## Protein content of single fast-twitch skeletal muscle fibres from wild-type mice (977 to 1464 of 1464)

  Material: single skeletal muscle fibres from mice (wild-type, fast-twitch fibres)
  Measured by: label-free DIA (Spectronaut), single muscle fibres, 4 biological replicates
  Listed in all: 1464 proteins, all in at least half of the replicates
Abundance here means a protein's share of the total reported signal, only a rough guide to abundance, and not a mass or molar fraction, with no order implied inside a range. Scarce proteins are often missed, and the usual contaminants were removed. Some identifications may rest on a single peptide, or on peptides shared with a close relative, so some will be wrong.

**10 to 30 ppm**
gene	accession	protein name
Acad8	Q9D7B6	Isobutyryl-CoA dehydrogenase, mitochondrial
Acad9	Q8JZN5	Complex I assembly factor ACAD9, mitochondrial
Actr1b	Q8R5C5	Beta-centractin
Acyp2	P56375	Acylphosphatase-2
Aldh4a1	Q8CHT0	Delta-1-pyrroline-5-carboxylate dehydrogenase, mitochondrial
Anxa5	P48036	Annexin A5
Ap2a1/Ap2a2	P17426	AP-2 complex subunit alpha-1
Apobec2	Q9WV35	C->U-editing enzyme APOBEC-2
Arpc2	Q9CVB6	Actin-related protein 2/3 complex subunit 2
Atl2	Q6PA06	Atlastin-2
Bcap29	Q61334	B-cell receptor-associated protein 29
Bclaf1	Q8K019	Bcl-2-associated transcription factor 1
Blmh	Q8R016	Bleomycin hydrolase
Btf3	Q64152	Transcription factor BTF3
Cald1	D3Z6I7	Isoform of E9QA15, Caldesmon 1
Capn1	O35350	Calpain-1 catalytic subunit
Capn2	O08529	Calpain-2 catalytic subunit
Caprin1	Q60865	Caprin-1
Capza1	P47753	F-actin-capping protein subunit alpha-1
Ces1c	P23953	Carboxylesterase 1C
Cirbp	P60824	Cold-inducible RNA-binding protein
Ckap5	A2AGT5	Cytoskeleton-associated protein 5
Clint1	Q99KN9	Clathrin interactor 1
Cps1	Q8C196	Carbamoyl-phosphate synthase [ammonia], mitochondrial
Dbi	P31786	Acyl-CoA-binding protein
Ddx17	Q501J6	Probable ATP-dependent RNA helicase DDX17
Ddx6	P54823	Probable ATP-dependent RNA helicase DDX6
Dync1h1	Q9JHU4	Cytoplasmic dynein 1 heavy chain 1
Ehd1	Q9WVK4	EH domain-containing protein 1
Eif2s2	Q99L45	Eukaryotic translation initiation factor 2 subunit 2
Eif3d	O70194	Eukaryotic translation initiation factor 3 subunit D
Ephx1	Q9D379	Epoxide hydrolase 1
Fermt2	Q8CIB5	Fermitin family homolog 2
Fitm1	Q91V79	Fat storage-inducing transmembrane protein 1
Fkbp3	Q62446	Peptidyl-prolyl cis-trans isomerase FKBP3
G6pdx	Q00612	Glucose-6-phosphate 1-dehydrogenase X
Gsk3b	Q9WV60	Glycogen synthase kinase-3 beta
H1-3	P43277	Histone H1.3
Hdlbp	Q8VDJ3	Vigilin
Hpx	Q91X72	Hemopexin
Jup	Q02257	Junction plakoglobin
Lcp1/Pls3	Q61233	Plastin-2
Mamdc2	Q8CG85	MAM domain-containing protein 2
Maob	Q8BW75	Amine oxidase [flavin-containing] B
Mcm4	P49717	DNA replication licensing factor MCM4
Mcm6	P97311	DNA replication licensing factor MCM6
Mrpl2	Q9D773	Large ribosomal subunit protein uL2m
Mug1	P28665	Murinoglobulin-1
Mybpc3	O70468	Myosin-binding protein C, cardiac-type
Naa15	Q80UM3	N-alpha-acetyltransferase 15, NatA auxiliary subunit
Nefm	P08553	Neurofilament medium polypeptide
Nes	Q6P5H2	Nestin
Pafah1b2	Q61206	Platelet-activating factor acetylhydrolase IB subunit alpha2
Pakap	O54931	PALM2-AKAP2 fusion protein
Pccb	Q99MN9	Propionyl-CoA carboxylase beta chain, mitochondrial
Pcmt1	P23506	Protein-L-isoaspartate(D-aspartate) O-methyltransferase
Pdp1	Q3UV70	[Pyruvate dehydrogenase [acetyl-transferring]]-phosphatase 1, mitochondrial
Pgam5	Q8BX10	Serine/threonine-protein phosphatase PGAM5, mitochondrial
Pgm1	A2CEK3	Isoform of Q9D0F9, Phosphoglucomutase-1
Phkg1	P07934	Phosphorylase b kinase gamma catalytic chain, skeletal muscle/heart isoform
Phpt1	Q9DAK9	14 kDa phosphohistidine phosphatase
Ppa1	Q9D819	Inorganic pyrophosphatase
Prdx4	O08807	Peroxiredoxin-4
Prxl2b	Q9DB60	Prostamide/prostaglandin F synthase
Psmb2	Q9R1P3	Proteasome subunit beta type-2
Psmb5	O55234	Proteasome subunit beta type-5
Psmc1	P62192	26S proteasome regulatory subunit 4
Psmc4	P54775	26S proteasome regulatory subunit 6B
Psmd14	O35593	26S proteasome non-ATPase regulatory subunit 14
Rab7a	P51150	Ras-related protein Rab-7a
Rbfox2	Q8BP71	RNA binding protein fox-1 homolog 2
Reep5	Q60870	Receptor expression-enhancing protein 5
Rrbp1	Q99PL5	Ribosome-binding protein 1
Rsu1	Q01730	Ras suppressor protein 1
Septin11	Q8C1B7	Septin-11
Sf1	Q64213	Splicing factor 1
Sf3a1	Q8K4Z5	Splicing factor 3A subunit 1
Sf3b1	Q99NB9	Splicing factor 3B subunit 1
Shmt2	Q9CZN7	Serine hydroxymethyltransferase, mitochondrial
Spta1	P08032	Spectrin alpha chain, erythrocytic 1
Srm	Q64674	Spermidine synthase
Stt3b	Q3TDQ1	Dolichyl-diphosphooligosaccharide--protein glycosyltransferase subunit STT3B
Timm13	P62075	Mitochondrial import inner membrane translocase subunit Tim13
Timm29	Q8BGX2	Mitochondrial import inner membrane translocase subunit Tim29
Tln1	P26039	Talin-1
Tmem14c	Q9CQN6	Transmembrane protein 14C
Tppp3	Q9CRB6	Tubulin polymerization-promoting protein family member 3
Tpt1	P63028	Translationally-controlled tumor protein
Tst	P52196	Thiosulfate sulfurtransferase
U2af2	P26369	Splicing factor U2AF 65 kDa subunit
Ubtf	P25976	Nucleolar transcription factor 1
Uckl1	Q91YL3	Uridine-cytidine kinase-like 1
Usp39	Q3TIX9	Ubiquitin carboxyl-terminal hydrolase 39
Usp5	P56399	Ubiquitin carboxyl-terminal hydrolase 5
Xpo1	Q6P5F9	Exportin-1
Ywhaq	P68254	14-3-3 protein theta

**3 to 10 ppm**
gene name	accession	description
Abcb8	Q9CXJ4	Mitochondrial potassium channel ATP-binding subunit
Abcd1	P48410	ATP-binding cassette sub-family D member 1
Abce1	P61222	ATP-binding cassette sub-family E member 1
Abcf1	Q6P542	ATP-binding cassette sub-family F member 1
Acbd5	Q5XG73	Acyl-CoA-binding domain-containing protein 5
Acin1	Q9JIX8	Apoptotic chromatin condensation inducer in the nucleus
Adh5	P28474	Alcohol dehydrogenase class-3
Adipoq	Q60994	Adiponectin
Ahcy	P50247	Adenosylhomocysteinase
Aimp2	Q8R010	Aminoacyl tRNA synthase complex-interacting multifunctional protein 2
Akr1a1	Q9JII6	Aldo-keto reductase family 1 member A1
Akr7a2	Q8CG76	Aflatoxin B1 aldehyde reductase member 2
Aldh1a1	P24549	Aldehyde dehydrogenase 1A1
Alpl	P09242	Alkaline phosphatase, tissue-nonspecific isozyme
Ampd3	O08739	AMP deaminase 3
Anapc7	Q9WVM3	Anaphase-promoting complex subunit 7
Angptl7	Q8R1Q3	Angiopoietin-related protein 7
Anxa7	Q07076	Annexin A7
Apoa2	P09813	Apolipoprotein A-II
Apoc1	P34928	Apolipoprotein C-I
Apoh	Q01339	Beta-2-glycoprotein 1
Arcn1	Q5XJY5	Coatomer subunit delta
Arg1	Q61176	Arginase-1
Arl8b	Q9CQW2	ADP-ribosylation factor-like protein 8B
Arpc4	P59999	Actin-related protein 2/3 complex subunit 4
Arpc5l	Q9D898	Actin-related protein 2/3 complex subunit 5-like protein
Asb2	Q8K0L0	Ankyrin repeat and SOCS box protein 2
Ass1	P16460	Argininosuccinate synthase
Atp5f1d	Q9D3D9	ATP synthase F(1) complex subunit delta, mitochondrial
Atp6v1a	P50516	V-type proton ATPase catalytic subunit A
Blvrb	Q923D2	Flavin reductase (NADPH)
Bnip3	O55003	BCL2/adenovirus E1B 19 kDa protein-interacting protein 3
Bpgm	P15327	Bisphosphoglycerate mutase
Bzw2	Q91VK1	eIF5-mimic protein 1
Cad	B2RQC6	Multifunctional protein CAD
Camk2a	P11798	Calcium/calmodulin-dependent protein kinase type II subunit alpha
Cand1	Q6ZQ38	Cullin-associated NEDD8-dissociated protein 1
Cap2	Q9CYT6	Adenylyl cyclase-associated protein 2
Cast	P51125	Calpastatin
Cavin3	Q91VJ2	Caveolae-associated protein 3
Cbr1	P48758	Carbonyl reductase [NADPH] 1
Cct5	P80316	T-complex protein 1 subunit epsilon
Ckap4	Q8BMK4	Cytoskeleton-associated protein 4
Clu	Q06890	Clusterin
Cluh	Q5SW19	Clustered mitochondria protein homolog
Cmbl	Q8R1G2	Carboxymethylenebutenolidase homolog
Cnih4	Q9CX13	Protein cornichon homolog 4
Cops2	P61202	COP9 signalosome complex subunit 2
Coq9	Q8K1Z0	Ubiquinone biosynthesis protein COQ9, mitochondrial
Crkl	P47941	Crk-like protein
Csde1	Q91W50	Cold shock domain-containing protein E1
Cse1l	Q9ERK4	Exportin-2
Csrp1	P97315	Cysteine and glycine-rich protein 1
Cstf3	Q99LI7	Cleavage stimulation factor subunit 3
Ctbp1	O88712	C-terminal-binding protein 1
Ctnna1	P26231	Catenin alpha-1
Ctps1	P70698	CTP synthase 1
Cyb5r1	Q9DB73	NADH-cytochrome b5 reductase 1
Dcaf6	Q9DC22	DDB1- and CUL4-associated factor 6
Dhrs7b	Q99J47	Dehydrogenase/reductase SDR family member 7B
Dnajb6	O54946	DnaJ homolog subfamily B member 6
Dnajc8	Q6NZB0	DnaJ homolog subfamily C member 8
Dpy30	Q99LT0	Protein dpy-30 homolog
Drap1	Q9D6N5	Dr1-associated corepressor
Dsg4	Q7TMD7	Desmoglein-4
Dstn	Q9R0P5	Destrin
Dut	Q9CQ43	Deoxyuridine 5'-triphosphate nucleotidohydrolase
Dysf	Q9ESD7	Dysferlin
Eif2b3	B1AUN2	Eukaryotic translation initiation factor 2B, subunit 3
Eif2s1	Q6ZWX6	Eukaryotic translation initiation factor 2 subunit 1
Eif3f	Q9DCH4	Eukaryotic translation initiation factor 3 subunit F
Eif3j1/Eif3j2	Q3UGC7	Eukaryotic translation initiation factor 3 subunit J-A
Eif3k	Q9DBZ5	Eukaryotic translation initiation factor 3 subunit K
Eif5	P59325	Eukaryotic translation initiation factor 5
Eif5b	Q05D44	Eukaryotic translation initiation factor 5B
Eif6	O55135	Eukaryotic translation initiation factor 6
Emd	O08579	Emerin
Epb41l2	O70318	Band 4.1-like protein 2
Ephx2	P34914	Bifunctional epoxide hydrolase 2
Erlin2	Q8BFZ9	Erlin-2
Ewsr1	Q61545	RNA-binding protein EWS
Ezr	P26040	Ezrin
Fam210a	Q8BGY7	Protein FAM210A
Farsa	Q8C0C7	Phenylalanine--tRNA ligase alpha subunit
Farsb	Q9WUA2	Phenylalanine--tRNA ligase beta subunit
Fasn	P19096	Fatty acid synthase
Fech	P22315	Ferrochelatase, mitochondrial
Fen1	P39749	Flap endonuclease 1
Flot2	Q60634	Flotillin-2
Fyco1	Q8VDC1	FYVE and coiled-coil domain-containing protein 1
G3bp2	P97379	Ras GTPase-activating protein-binding protein 2
Gbp5	Q8CFB4	Guanylate-binding protein 5
Gcdh	Q60759	Glutaryl-CoA dehydrogenase, mitochondrial
Gdi1	P50396	Rab GDP dissociation inhibitor alpha
Get3	O54984	ATPase GET3
Ghitm	Q91VC9	Growth hormone-inducible transmembrane protein
Glrx3	Q9CQM9	Glutaredoxin-3
Gnai2	P08752	Guanine nucleotide-binding protein G(i) subunit alpha-2
Gnas	P63094	Guanine nucleotide-binding protein G(s) subunit alpha isoforms short
Gpx4	O70325	Phospholipid hydroperoxide glutathione peroxidase GPX4
Gsdma2/Gsdma3/Gsdma	Q32M21	Gasdermin-A2
Gspt1	Q8R050	Eukaryotic peptide chain release factor GTP-binding subunit ERF3A
Gstk1	Q9DCM2	Glutathione S-transferase kappa 1
Hagh	Q99KB8	Hydroxyacylglutathione hydrolase, mitochondrial
Hibch	Q8QZS1	3-hydroxyisobutyryl-CoA hydrolase, mitochondrial
Hmox2	O70252	Heme oxygenase 2
Hprt1	P00493	Hypoxanthine-guanine phosphoribosyltransferase
Hsd17b4	P51660	Peroxisomal multifunctional enzyme type 2
Hspb3	Q9QZ57	Heat shock protein beta-3
Iars1	Q8BU30	Isoleucine--tRNA ligase, cytoplasmic
Ilf2	Q9CXY6	Interleukin enhancer-binding factor 2
Iqgap1	Q9JKF1	Ras GTPase-activating-like protein IQGAP1
Isyna1	Q9JHU9	Inositol-3-phosphate synthase 1
Kng1	O08677	Kininogen-1
Kpna6/Kpna1	O35345	Importin subunit alpha-7
Lama5	Q61001	Laminin subunit alpha-5
Lamp1	P11438	Lysosome-associated membrane glycoprotein 1
Lipe	P54310	Hormone-sensitive lipase
Lonp1	Q8CGK3	Lon protease homolog, mitochondrial
Lpin1	Q91ZP3	Phosphatidate phosphatase LPIN1
Lrrc39	Q8BGI7	Leucine-rich repeat-containing protein 39
Lrrfip1	Q3UZ39	Leucine-rich repeat flightless-interacting protein 1
Lsm8	Q6ZWM4	U6 snRNA-associated Sm-like protein LSm8
Map2k2	Q63932	Dual specificity mitogen-activated protein kinase kinase 2
Map2k4	P47809	Dual specificity mitogen-activated protein kinase kinase 4
Mbp	P04370	Myelin basic protein
Mccc1	Q99MR8	Methylcrotonoyl-CoA carboxylase subunit alpha, mitochondrial
Mcm3	P25206	DNA replication licensing factor MCM3
Mff	Q6PCP5	Mitochondrial fission factor
Mfn2	Q80U63	Mitofusin-2
Micu1	Q8VCX5	Calcium uptake protein 1, mitochondrial
Mmgt1	Q8K273	ER membrane protein complex subunit 5
Mpst	Q99J99	3-mercaptopyruvate sulfurtransferase
Mrpl30	Q9D7N6	Large ribosomal subunit protein uL30m
Mrps23	Q8VE22	Small ribosomal subunit protein mS23
Mrps31	Q61733	Small ribosomal subunit protein mS31
Mt1	P02802	Metallothionein-1
Mt2	P02798	Metallothionein-2
Mup10	A2BIN1	Major urinary protein 10
Mybbp1a	Q7TPV4	Myb-binding protein 1A
Myl4	P09541	Myosin light chain 4
Napa	Q9DB05	Alpha-soluble NSF attachment protein
Nccrp1	G3X9C2	F-box only protein 50
Nefl	P08551	Neurofilament light polypeptide
Nlrx1	Q3TL44	NLR family member X1
Nop10	Q9CQS2	H/ACA ribonucleoprotein complex subunit 3
Nop58	Q6DFW4	Nucleolar protein 58
Npepps	Q11011	Puromycin-sensitive aminopeptidase
Nt5c3a	Q9D020	Cytosolic 5'-nucleotidase 3A
Numa1	E9Q7G0	Nuclear mitotic apparatus protein 1
Oat	P29758	Ornithine aminotransferase, mitochondrial
Ogn	Q62000	Mimecan
Ola1	Q9CZ30	Obg-like ATPase 1
Padi2	Q08642	Protein-arginine deiminase type-2
Pafah1b3	Q61205	Platelet-activating factor acetylhydrolase IB subunit alpha1
Palmd	Q9JHU2	Palmdelphin
Pecam1	Q08481	Platelet endothelial cell adhesion molecule
Pfdn5	Q9WU28	Prefoldin subunit 5
Pgp	Q8CHP8	Glycerol-3-phosphate phosphatase
Phka1	P18826	Phosphorylase b kinase regulatory subunit alpha, skeletal muscle isoform
Phkb	Q7TSH2	Phosphorylase b kinase regulatory subunit beta
Pin1	Q9QUR7	Peptidyl-prolyl cis-trans isomerase NIMA-interacting 1
Pkp1	P97350	Plakophilin-1
Plgrkt	Q9D3P8	Plasminogen receptor (KT)
Postn	Q62009	Periostin
Ppa2	Q91VM9	Inorganic pyrophosphatase 2, mitochondrial
Ppp1r7	Q3UM45	Protein phosphatase 1 regulatory subunit 7
Ppp2r2a	Q6P1F6	Serine/threonine-protein phosphatase 2A 55 kDa regulatory subunit B alpha isoform
Ppp2r5a	Q6PD03	Serine/threonine-protein phosphatase 2A 56 kDa regulatory subunit alpha isoform
Prkar1a	Q9DBC7	cAMP-dependent protein kinase type I-alpha regulatory subunit
Prxl2a	Q9CYH2	Peroxiredoxin-like 2A
Psmc5	P62196	26S proteasome regulatory subunit 8
Psmd13	Q9WVJ2	26S proteasome non-ATPase regulatory subunit 13
Ptpn11	P35235	Tyrosine-protein phosphatase non-receptor type 11
Purb	O35295	Transcriptional regulator protein Pur-beta
Pygb	Q8CI94	Glycogen phosphorylase, brain form
Qars1	Q8BML9	Glutamine--tRNA ligase
Qdpr	Q8BVI4	Dihydropteridine reductase
Rab14	Q91V41	Ras-related protein Rab-14
Rab2a	P53994	Ras-related protein Rab-2A
Rab35	Q6PHN9	Ras-related protein Rab-35
Ranbp2	Q9ERU9	E3 SUMO-protein ligase RanBP2
Rnps1	Q99M28	RNA-binding protein with serine-rich domain 1
Rplp1	P47955	Large ribosomal subunit protein P1
Rpn2	Q9DBG6	Dolichyl-diphosphooligosaccharide--protein glycosyltransferase subunit 2
Rrn3	B2RS91	RNA polymerase I-specific transcription initiation factor RRN3
Rsl1d1	Q8BVY0	Ribosomal L1 domain-containing protein 1
RTRAF	Q9CQE8	RNA transcription, translation and transport factor protein
Ruvbl1	P60122	RuvB-like 1
Ruvbl2	Q9WTM5	RuvB-like 2
Sacm1l	Q9EP69	Phosphatidylinositol-3-phosphatase SAC1
Safb	D3YXK2	Scaffold attachment factor B1
Sap18	O55128	Histone deacetylase complex subunit SAP18
Scp2	P32020	Sterol carrier protein 2
Selenbp1/Selenbp2	P17563	Methanethiol oxidase
Septin2	P42208	Septin-2
Septin7	O55131	Septin-7
Sf3a2	Q62203	Splicing factor 3A subunit 2
Sf3a3	Q9D554	Splicing factor 3A subunit 3
Sf3b4	Q8QZY9	Splicing factor 3B subunit 4
Slc16a1	P53986	Monocarboxylate transporter 1
Slc16a3	P57787	Monocarboxylate transporter 4
Slc1a5	P51912	Neutral amino acid transporter B(0)
Slc20a2	Q80UP8	Sodium-dependent phosphate transporter 2
Slc25a22	Q9D6M3	Mitochondrial glutamate carrier 1
Slc3a2	P10852	Amino acid transporter heavy chain SLC3A2
Smarcc1/Smarcc2	P97496	SWI/SNF complex subunit SMARCC1
Smim20	D3Z7Q2	Small integral membrane protein 20
Smu1	Q3UKJ7	WD40 repeat-containing protein SMU1
Snd1	Q78PY7	Staphylococcal nuclease domain-containing protein 1
Snrnp200	Q6P4T2	U5 small nuclear ribonucleoprotein 200 kDa helicase
Snrpg	P62309	Small nuclear ribonucleoprotein G
Sntb1	Q99L88	Beta-1-syntrophin
Spryd4	Q91WK1	SPRY domain-containing protein 4
Srp68	Q8BMA6	Signal recognition particle subunit SRP68
Srrm2	Q8BTI8	Serine/arginine repetitive matrix protein 2
Ssb	P32067	Lupus La protein homolog
Ssbp1	Q8R2K3	Isoform of Q9CYR0, Single-stranded DNA-binding protein
Ssrp1	Q08943	FACT complex subunit SSRP1
Stag2	O35638	Cohesin subunit SA-2
Stoml2	Q99JB2	Stomatin-like protein 2, mitochondrial
Suclg2	Q9Z2I8	Succinate--CoA ligase [GDP-forming] subunit beta, mitochondrial
Sumo2	P61957	Small ubiquitin-related modifier 2
Suox	Q8R086	Sulfite oxidase, mitochondrial
Supt16h	Q920B9	FACT complex subunit SPT16
Surf4	Q64310	Surfeit locus protein 4
Tapt1	Q4VBD2	Transmembrane anterior posterior transformation protein 1
Tars1	Q9D0R2	Threonine--tRNA ligase 1, cytoplasmic
Tefm	Q5SSK3	Transcription elongation factor, mitochondrial
Timm50	Q9D880	Mitochondrial import inner membrane translocase subunit TIM50
Tinagl1	Q99JR5	Tubulointerstitial nephritis antigen-like
Tjp1	P39447	Tight junction protein 1
Tmed10	Q9D1D4	Transmembrane emp24 domain-containing protein 10
Tmem201	A2A8U2	Transmembrane protein 201
Tmem65	Q4VAE3	Transmembrane protein 65
Trip10	Q8CJ53	Cdc42-interacting protein 4
Ttr	P07309	Transthyretin
Tuba3a	P05214	Tubulin alpha-3 chain
Txnl1	Q8CDN6	Thioredoxin-like protein 1
U2af1	A0A494B9X9	Isoform of Q9D883, Splicing factor U2AF 35 kDa subunit
Uba2	Q9Z1F9	SUMO-activating enzyme subunit 2
Ubap2l	Q80X50	Ubiquitin-associated protein 2-like
Ube2v1/Ube2v2	Q9CZY3	Ubiquitin-conjugating enzyme E2 variant 1
Ubqln1/Ubqln4/Ubqln2	Q8R317	Ubiquilin-1
Usp2	O88623	Ubiquitin carboxyl-terminal hydrolase 2
Vamp3/Vamp2	P63024	Vesicle-associated membrane protein 3
Vars1	Q9Z1Q9	Valine--tRNA ligase
Vat1	Q62465	Synaptic vesicle membrane protein VAT-1 homolog
Vbp1	P61759	Prefoldin subunit 3
Xpot	Q9CRT8	Exportin-T
Yars1	Q91WQ3	Tyrosine--tRNA ligase, cytoplasmic

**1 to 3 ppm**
gene	accession	description
Adh1	P00329	Alcohol dehydrogenase 1
Adk	P55264	Adenosine kinase
Amotl1	Q9D4H4	Angiomotin-like protein 1
Apeh	Q8R146	Acylamino-acid-releasing enzyme
Atp6v1e1	P50518	V-type proton ATPase subunit E 1
Bcat2	O35855	Branched-chain-amino-acid aminotransferase, mitochondrial
Bcl2l13	P59017	Bcl-2-like protein 13
Capns1	O88456	Calpain small subunit 1
Cdc37	Q61081	Hsp90 co-chaperone Cdc37
Clic5	Q8BXK9	Chloride intracellular channel protein 5
Clip1	Q922J3	CAP-Gly domain-containing linker protein 1
Clybl	Q8R4N0	Citramalyl-CoA lyase, mitochondrial
Cndp2	Q9D1A2	Cytosolic non-specific dipeptidase
Col12a1	Q60847	Collagen alpha-1(XII) chain
Col6a6	Q8C6K9	Collagen alpha-6(VI) chain
Copb2	O55029	Coatomer subunit beta'
Coq10a	A0A1W2P7G5	Isoform of E9Q3H6, Coenzyme Q10A
Dcaf7	P61963	DDB1- and CUL4-associated factor 7
Dnajc19	Q9CQV7	Mitochondrial import inner membrane translocase subunit TIM14
Drg1	P32233	Developmentally-regulated GTP-binding protein 1
Dync1li1	Q8R1Q8	Cytoplasmic dynein 1 light intermediate chain 1
Ehd4	Q9EQP2	EH domain-containing protein 4
Eif3l	Q8QZY1	Eukaryotic translation initiation factor 3 subunit L
Eif3m	Q99JX4	Eukaryotic translation initiation factor 3 subunit M
Eif4b	Q8BGD9	Eukaryotic translation initiation factor 4B
Emc3	Q99KI3	ER membrane protein complex subunit 3
Fkbp4	P30416	Peptidyl-prolyl cis-trans isomerase FKBP4
Flii	Q9JJ28	Protein flightless-1 homolog
Fmod	P50608	Fibromodulin
Ggt5	Q9Z2A9	Glutathione hydrolase 5 proenzyme
Gpc1	Q9QZF2	Glypican-1
Hal	P35492	Histidine ammonia-lyase
Hars1/Hars2	Q61035	Histidine--tRNA ligase, cytoplasmic
Hdac2	P70288	Histone deacetylase 2
Hrg	Q9ESB3	Histidine-rich glycoprotein
Hsd17b8	P50171	(3R)-3-hydroxyacyl-CoA dehydrogenase
Hsdl2	Q2TPA8	Hydroxysteroid dehydrogenase-like protein 2
Hspa2	P17156	Heat shock-related 70 kDa protein 2
Igf2bp1	O88477	Insulin-like growth factor 2 mRNA-binding protein 1
Ighm	P01872	Immunoglobulin heavy constant mu
Kcmf1	Q80UY2	E3 ubiquitin-protein ligase KCMF1
Kcnma1	A0A087WQ41	Isoform of Q08460, Calcium-activated potassium channel subunit alpha-1
Khdrbs3	Q9R226	KH domain-containing, RNA-binding, signal transduction-associated protein 3
Klhl31	Q8BWA5	Kelch-like protein 31
Lman1	Q9D0F3	Protein ERGIC-53
Lrpap1	P55302	Alpha-2-macroglobulin receptor-associated protein
Map2k6	P70236	Dual specificity mitogen-activated protein kinase kinase 6
Mapk1	P63085	Mitogen-activated protein kinase 1
Mbnl1	A0A0A6YVV8	Isoform of Q9JKP5, Muscleblind-like protein 1
Mrpl58	Q8R035	Large ribosomal subunit protein mL62
Mrps7	Q80X85	Small ribosomal subunit protein uS7m
Mtnd4	P03911	NADH-ubiquinone oxidoreductase chain 4
Mybph	P70402	Myosin-binding protein H
Mylk2	Q8VCR8	Myosin light chain kinase 2, skeletal/cardiac muscle
Mylk4	A0A5F8MPR5	Isoform of Q5SUV5, Myosin light chain kinase family member 4
Ndufa3	Q9CQ91	NADH dehydrogenase [ubiquinone] 1 alpha subcomplex subunit 3
Nqo1	Q64669	NAD(P)H dehydrogenase [quinone] 1
Ociad2	Q9D8W7	OCIA domain-containing protein 2
Otub1	Q7TQI3	Ubiquitin thioesterase OTUB1
Pacsin2	Q9WVE8	Protein kinase C and casein kinase substrate in neurons protein 2
Pcyox1	Q9CQF9	Prenylcysteine oxidase 1
Pdcd6ip	Q9WU78	Programmed cell death 6-interacting protein
Pde4dip	Q80YT7	Myomegalin
Pdpr	Q7TSQ8	Pyruvate dehydrogenase phosphatase regulatory subunit, mitochondrial
Pfdn2	O70591	Prefoldin subunit 2
Pgm5	Q8BZF8	Phosphoglucomutase-like protein 5
Pnn	O35691	Pinin
Prep	Q9QUR6	Prolyl endopeptidase
Prkdc	P97313	DNA-dependent protein kinase catalytic subunit
Prune1	Q8BIW1	Exopolyphosphatase PRUNE1
Psmd4	O35226	26S proteasome non-ATPase regulatory subunit 4
Rbbp4	Q60972	Histone-binding protein RBBP4
Rbm39	Q8VH51	RNA-binding protein 39
Rcc1	Q8VE37	Regulator of chromosome condensation
Rcn2	Q8BP92	Reticulocalbin-2
Scrn3	Q3TMH2	Secernin-3
Sdf2	Q9DCT5	Stromal cell-derived factor 2
Seh1l	Q8R2U0	Nucleoporin SEH1
Serpinf2	Q61247	Alpha-2-antiplasmin
Skp1	Q9WTX5	S-phase kinase-associated protein 1
Ssr3	Q9DCF9	Translocon-associated protein subunit gamma
Stau2	Q8CJ67	Double-stranded RNA-binding protein Staufen homolog 2
Strap	Q9Z1Z2	Serine-threonine kinase receptor-associated protein
Sub1	P11031	Activated RNA polymerase II transcriptional coactivator p15
Tmem11	Q8BK08	Transmembrane protein 11, mitochondrial
Tsfm	Q9CZR8	Elongation factor Ts, mitochondrial
Tsg101	Q61187	Tumor susceptibility gene 101 protein
Tsn	Q62348	Translin
Ubr4	A2AN08	E3 ubiquitin-protein ligase UBR4
Ucp3	P56501	Putative mitochondrial transporter UCP3

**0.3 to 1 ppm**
gene	accession	description
Abhd16a	Q9Z1Q2	Phosphatidylserine lipase ABHD16A
Adrm1	Q9JKV1	Proteasomal ubiquitin receptor ADRM1
Apoe	P08226	Apolipoprotein E
Cdv3	Q4VAA2	Protein CDV3
Clhc1	Q5M6W3	Clathrin heavy chain linker domain-containing protein 1
Comp	Q9R0G6	Cartilage oligomeric matrix protein
Dglucy	Q8BH86	D-glutamate cyclase, mitochondrial
Dpt	Q9QZZ6	Dermatopontin
Dynll1/Dynll2	P63168	Dynein light chain 1, cytoplasmic
Gars1	Q9CZD3	Glycine--tRNA ligase
Glul	P15105	Glutamine synthetase
Gm45808	A0A1B0GSH8	Gm45808 readthrough, Predicted gene 45808
Gtpbp4	Q99ME9	GTP-binding protein 4
Hdgf	P51859	Hepatoma-derived growth factor
Lgals3	P16110	Galectin-3
Magoh/Magohb	P61327	Protein mago nashi homolog
Mccc2	Q3ULD5	Methylcrotonoyl-CoA carboxylase beta chain, mitochondrial
Mrpl39	Q9JKF7	Large ribosomal subunit protein mL39
Mrps22	Q9CXW2	Small ribosomal subunit protein mS22
Mrps24	Q9CQV5	Small ribosomal subunit protein uS3m
Mt-Cyb	P00158	Cytochrome b
Naxe	Q8K4Z3	NAD(P)H-hydrate epimerase
Ndufaf2	Q59J78	NADH dehydrogenase [ubiquinone] 1 alpha subcomplex assembly factor 2
Nsfl1c	Q9CZ44	NSFL1 cofactor p47
Plrg1	Q922V4	Pleiotropic regulator 1
Prkab2	Q6PAM0	5'-AMP-activated protein kinase subunit beta-2
Serpinc1	P32261	Antithrombin-III
Sh3glb1	Q9JK48	Endophilin-B1
Smtnl1	Q99LM3	Smoothelin-like protein 1
Sugp2	Q8CH09	SURP and G-patch domain-containing protein 2
Thy1	P01831	Thy-1 membrane glycoprotein
Ythdf1/Ythdf2	P59326	YTH domain-containing family protein 1
Ywhab	Q9CQV8	14-3-3 protein beta/alpha

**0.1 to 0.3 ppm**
gene	accession	name
Akap6	E9Q9K8	A kinase (PRKA) anchor protein 6
Cfh	P06909	Complement factor H
Ddb1	Q3U1J4	DNA damage-binding protein 1
Fbln5	Q9WVH9	Fibulin-5
Gstz1	Q9WVL0	Maleylacetoacetate isomerase
Idh1	O88844	Isocitrate dehydrogenase [NADP] cytoplasmic
Lancl1	O89112	Glutathione S-transferase LANCL1
Mlycd	Q99J39	Malonyl-CoA decarboxylase, mitochondrial
Oplah	Q8K010	5-oxoprolinase
Pigs	Q6PD26	GPI-anchor transamidase component PIGS
Retreg1	Q8VE91	Reticulophagy regulator 1

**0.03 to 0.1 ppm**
gene	accession	name
Cilp2	D3Z7H8	Cartilage intermediate layer protein 2

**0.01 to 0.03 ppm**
symbol	accession	protein name
Capg	Q99LB4	Isoform of P24452, Macrophage-capping protein
Col2a1	P28481	Collagen alpha-1(II) chain

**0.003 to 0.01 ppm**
symbol	accession	protein
Fabp1	P12710	Fatty acid-binding protein, liver
Ndufb8	Q9D6J5	NADH dehydrogenase [ubiquinone] 1 beta subcomplex subunit 8, mitochondrial
Nmt1/Nmt2	O70310	Glycylpeptide N-tetradecanoyltransferase 1

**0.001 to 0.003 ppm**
gene	accession	protein name
Cbr4	Q91VT4	3-oxoacyl-[acyl-carrier-protein] reductase